## Molybdopterin molybdenumtransferase (moeA), Pseudomonas putida

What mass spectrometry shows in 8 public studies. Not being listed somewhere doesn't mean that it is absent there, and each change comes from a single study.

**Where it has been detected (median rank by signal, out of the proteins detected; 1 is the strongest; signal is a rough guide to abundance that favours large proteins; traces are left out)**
cultured cells; rank 1300 of 2100 (8 studies, middle half 1200 to 1400)

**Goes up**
Pseudomonas putida KT2440 strain HGL0640 cultured in M9 glucose medium | isoprenol vs no isoprenol | 1.6-fold (n=3)
Pseudomonas putida KT2440 CRISPRi strains engineered for isoprenol production | CRISPRi PP_0368+PP_0751+PP_0812 vs control strain | 2-fold (n=3)
Pseudomonas putida KT2440 CRISPRi strains engineered for isoprenol production | CRISPRi PP_0368+PP_0751+PP_0813 vs control strain | 1.6-fold (n=3)
Pseudomonas putida KT2440 CRISPRi strains engineered for isoprenol production | CRISPRi PP_0368+PP_0751+PP_4189 vs control strain | 1.7-fold (n=3)
Pseudomonas putida KT2440 CRISPRi strains engineered for isoprenol production | CRISPRi PP_0368+PP_0812+PP_0814 vs control strain | 1.9-fold (n=3); this study has 2 more such comparisons

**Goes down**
Pseudomonas putida KT2440 cells | 50 uM PQQ vs DMSO, start-phase culture | 2-fold (n=4)